Title: Glycine max Dehydrin (C6SVM2)

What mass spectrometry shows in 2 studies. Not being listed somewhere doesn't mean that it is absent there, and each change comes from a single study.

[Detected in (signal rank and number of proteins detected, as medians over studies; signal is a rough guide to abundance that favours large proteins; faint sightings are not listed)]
- radicle: no. 1100 of 3100 (1 study)
- root: no. 2700 of 5500 (1 study)

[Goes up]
- 50 mM CaCl2 vs water, in radicles of germinating soybean seeds: 1.9-fold (n=3)
- flooding (2 days) vs non-flooded, in wild type, in roots including hypocotyl of 4-day-old soybean seedlings, cultivar Enrei: 3.5-fold (n=3)
- flooding (2 days) vs non-flooded, in mutant line, in roots including hypocotyl of 4-day-old soybean seedlings, flooding-tolerant mutant line: 3.3-fold (n=3)